Saccharomyces cerevisiae HSP31 Glutathione-independent glyoxalase HSP31

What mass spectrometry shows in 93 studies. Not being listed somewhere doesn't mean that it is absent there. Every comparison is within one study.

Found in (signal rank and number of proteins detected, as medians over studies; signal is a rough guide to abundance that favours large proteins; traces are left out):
- colonies | rank 340 of 2500 (1 study)
- yeast bread (Triticum aestivum with Saccharomyces cerevisiae) | rank 460 of 1400 (1 study)
- cultured cells | rank 700 of 2900 (84 studies, middle half 410 to 1100)
- meiotic cells | rank 1600 of 2600 (1 study)

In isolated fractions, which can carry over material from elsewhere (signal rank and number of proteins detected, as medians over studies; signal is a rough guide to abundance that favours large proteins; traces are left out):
- cultured cells, soluble fraction | rank 500 of 2700 (2 studies, 480 to 520)

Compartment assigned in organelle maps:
- cytosol | yeast cells

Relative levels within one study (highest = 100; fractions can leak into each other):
- fractions of cultured cells: 30 kDa filter retentate 100, 50 kDa filter retentate 84, 100 kDa filter retentate 30
- fractions of cultured cells: cytosol 100, 6,000 g pellet 6, 3,000 g pellet 6, 1,000 g pellet 4, down to 12,000 g pellet 3

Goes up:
- wild-type Saccharomyces cerevisiae cells grown in SCD medium | tunicamycin (4 h) vs untreated | 2.5× (n=4)
- wild-type Saccharomyces cerevisiae cells grown in SCD medium | tunicamycin (4 h) vs untreated, in rpn4 deletion cells | 3× (n=4)
- soluble fraction of Saccharomyces cerevisiae cultures | 37 °C for 30 min vs 25 °C | 1.6× (n=6)
- soluble fraction of Saccharomyces cerevisiae cultures | 42 °C for 30 min vs 25 °C | 1.6× (n=6)
- soluble fraction of Saccharomyces cerevisiae cultures | 37 °C for 30 min then recovery at 25 °C vs 25 °C | 1.8× (n=3)
- soluble fraction of Saccharomyces cerevisiae cultures | 42 °C for 30 min then recovery at 25 °C vs 25 °C | 3× (n=3)
- BY4741 yeast cells | NatB catalytic subunit (naa20) knockout vs wild type, both in synthetic complete medium at 30 °C | 2.2× (n=4)
- Saccharomyces cerevisiae cells in culture, treated with bortezomib | heat stress 37 °C for 30 min vs 25 °C, both with bortezomib | 1.8× (n=3)
- Saccharomyces cerevisiae cells in culture, treated with bortezomib | heat stress 42 °C for 30 min vs 25 °C, both with bortezomib | 2.1× (n=3)
- Saccharomyces cerevisiae cells grown in synthetic complete glucose medium | ups1Δ vs wild type | 2.1× (n=4)
- Saccharomyces cerevisiae cells | 42 °C for 60 min vs 25 °C, wild type | 5.8× (n=3)
- Saccharomyces cerevisiae cells | 37 °C for 60 min vs 25 °C, wild type | 3.3× (n=2)
- Saccharomyces cerevisiae BY4741 yeast cells | spe1 deletion vs wild type, both under 6 h nitrogen starvation | 2.1× (n=4)
- Saccharomyces cerevisiae wild-type BY4742 cells grown in SCD medium | H2O2 (0.4 mM, 1 h) vs unstressed, wild-type strain | 3.7× (n=4)
- Saccharomyces cerevisiae homogenic eIF4G1-only strain cells grown in SCD medium | H2O2 (0.4 mM, 1 h) vs unstressed, eIF4G1-only strain | 2.5× (n=4)
- Saccharomyces cerevisiae homogenic eIF4G2-only strain cells grown in SCD medium | H2O2 (0.4 mM, 1 h) vs unstressed, eIF4G2-only strain | 3.3× (n=3)
- Saccharomyces cerevisiae BY4741 cells grown in YPD | 41°C for 4 h vs 25°C, in wild-type | 2.8× (n=3)
- high-speed sedimentation fractions of cross-linked lysate of Saccharomyces cerevisiae cells expressing Myc-tagged Tpk3 | heat stress (39 C) vs unstressed, supernatant fraction | 2.2× (n=3)
- Saccharomyces cerevisiae BY4741 cells | 2 h glycerol at 37°C vs glucose, wild type | 2.1× (n=4)
- clarified lysate of Saccharomyces cerevisiae BY4742 cells from log-phase culture | desiccated and rehydrated soluble fraction vs total lysate | 1.9× (n=3)
- whole-cell lysates of W303 yeast expressing V5-Pdr3 | PSD1 overexpression import stress vs no stress | 1.5× (n=3)
- haploid Saccharomyces cerevisiae cells grown in SCD medium | prior heat shock vs no heat shock, 1 h glucose starvation | 4.6× (n=4)
- haploid Saccharomyces cerevisiae cells grown in SCD medium | prior heat shock vs no heat shock, 20 h glucose starvation | 3.9× (n=4)
- haploid Saccharomyces cerevisiae cells grown in SCD medium | prior heat shock vs no heat shock, 1 h glucose starvation with antimycin A | 3.4× (n=4)
- haploid Saccharomyces cerevisiae cells grown in SCD medium | prior heat shock vs no heat shock, 20 h glucose starvation with antimycin A | 3× (n=4)
- mitochondria isolated from Saccharomyces cerevisiae YPH499 cells | 37 °C vs 23 °C in wild type | 2.1× (n=4)

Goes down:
- glucose-limited chemostat cultures of Saccharomyces cerevisiae CEN.PK113-7D | two-compartment scale-down system with glucose gradients vs single well-mixed chemostat | 1.9× (n=18)
- Saccharomyces cerevisiae bioethanol strain Ethanol Red grown in anaerobic glucose-limited chemostats | 12 °C vs 30 °C | 8.5× (n=3)
- Saccharomyces cerevisiae cells | Hsf1 depletion with Msn2/Msn4 deletion vs wild type, at 37 °C for 60 min | 4.5× (n=2)
- Saccharomyces cerevisiae cells | Hsf1 depletion with Msn2/Msn4 deletion vs wild type, at 42 °C for 60 min | 5.2× (n=3)
- Saccharomyces cerevisiae anchor-away strain cells | Hsf1 depletion with Msn2/Msn4 deletion vs control strain, at 37 °C for 30 min | 4.7× (n=3)
- Saccharomyces cerevisiae cells | 2 h recovery vs YPE growth, wild type | 1.7× (n=3)
- Saccharomyces cerevisiae W303-derived yeast cells | atg13 deletion vs wild type, both under nitrogen starvation | 2.1× (n=3)
- Saccharomyces cerevisiae W303-derived yeast cells | atg13 pho81 double deletion vs wild type, both under nitrogen starvation | 2.2× (n=3)
- whole cells of Saccharomyces cerevisiae strain BY4741 | oleate vs glucose as carbon source | 1.7× (n=4)